## Bos taurus PPP4R2 (Uncharacterized protein) [F1N3Z8]

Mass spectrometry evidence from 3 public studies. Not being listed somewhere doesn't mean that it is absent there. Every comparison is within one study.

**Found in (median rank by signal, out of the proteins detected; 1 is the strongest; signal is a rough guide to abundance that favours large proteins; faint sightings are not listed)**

- testis — rank 2100 of 4400 (1 study)
- submandibular gland — rank 2000 of 3100 (1 study)
- anterior pituitary — rank 2500 of 3800 (1 study)